**URA6 (Uridylate kinase), Saccharomyces cerevisiae**

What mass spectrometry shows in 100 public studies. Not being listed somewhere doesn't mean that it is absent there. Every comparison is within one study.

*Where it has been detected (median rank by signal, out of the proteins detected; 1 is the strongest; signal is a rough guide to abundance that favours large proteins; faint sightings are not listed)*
- cultured cells | #680 of 2800 (91 studies, middle half 540 to 820)
- colonies | #1000 of 2500 (1 study)
- meiotic cells | #1300 of 2600 (1 study)

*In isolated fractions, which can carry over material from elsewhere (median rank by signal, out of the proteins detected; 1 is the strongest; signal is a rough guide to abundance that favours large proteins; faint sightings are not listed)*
- cultured cells, nucleus | #390 of 3300 (1 study)
- cultured cells, soluble fraction | #460 of 2700 (2 studies, 400 to 510)
- cultured cells, cytosol | #560 of 2600 (1 study)

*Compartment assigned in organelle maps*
- cytosol | yeast cells

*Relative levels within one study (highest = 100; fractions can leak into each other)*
- fractions of cultured cells: whole 100, crude membranes 19, carbonate-washed membranes 16, ER membranes, Rtn1 immunoisolation 6
- fractions of cultured cells: 30 kDa filter retentate 100, 50 kDa filter retentate 32, 100 kDa filter retentate 23
- fractions of cultured cells: cytosol 100, 24,000 g pellet 24, 1,000 g pellet 23, 78,000 g pellet 23, down to 6,000 g pellet 20

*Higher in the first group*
- Hsf1 depletion with Msn2/Msn4 deletion vs wild type, at 37 °C for 60 min [Saccharomyces cerevisiae cells]: 3x (n=3)
- 41°C for 4 h vs 25°C, in wild-type [Saccharomyces cerevisiae BY4741 cells grown in YPD]: 1.9x (n=3)
- tif51A-3 eIF5A mutant vs wild-type, both at 25°C [Saccharomyces cerevisiae BY4741 cells grown in YPD]: 2.2x (n=3)
- desiccated and rehydrated soluble fraction vs total lysate [clarified lysate of Saccharomyces cerevisiae BY4742 cells from log-phase culture]: 1.9x (n=3)
- 37 °C vs 23 °C in wild type [mitochondria isolated from Saccharomyces cerevisiae YPH499 cells]: 1.7x (n=4)

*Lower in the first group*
- ethanol vs glucose as carbon source, wild type [Saccharomyces cerevisiae cells]: 2.4x (n=4)

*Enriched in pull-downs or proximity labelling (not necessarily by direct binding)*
- HA-PUB1 mutant N pull-down vs background control pull-down [anti-HA pull-downs from Saccharomyces cerevisiae cell lysates]: 2.1x (n=5)
- eGFP-Atg8 pull-down vs untagged control [anti-GFP pull-downs from rapamycin-treated Saccharomyces cerevisiae cells]: 2.1x (n=4)
- Hsp78-GFP pull-down vs control pull-down [anti-GFP pull-downs from Saccharomyces cerevisiae cells grown in galactose medium]: quantified only in WT Hsp78-GFP (n=4)

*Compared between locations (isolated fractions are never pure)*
- Elo3-isolated ER membranes vs whole cell lysate [Saccharomyces cerevisiae cells expressing Elo3 bait grown in SCD complete medium]: 2.9x lower (n=3)
- Rtn1-isolated ER membranes vs whole cell lysate [Saccharomyces cerevisiae cells expressing Rtn1 bait grown in SCD complete medium]: 2.2x lower (n=3)